Title: Oryctolagus cuniculus PSMB1 Proteasome subunit beta

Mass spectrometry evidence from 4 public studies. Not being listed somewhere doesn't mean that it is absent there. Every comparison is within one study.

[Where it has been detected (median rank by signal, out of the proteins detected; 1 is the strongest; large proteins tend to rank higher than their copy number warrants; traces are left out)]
- seminal plasma: #190 of 460 (1 study)
- liver (Oryctolagus cuniculus with Rabbit haemorrhagic disease virus): #380 of 1200 (1 study)
- liver: #540 of 1100 (1 study)
- heart left ventricle: #1400 of 4300 (1 study)

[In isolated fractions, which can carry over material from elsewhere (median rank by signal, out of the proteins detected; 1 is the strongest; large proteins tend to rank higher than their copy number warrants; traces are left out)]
- brain, extracellular vesicles: #110 of 1600 (1 study)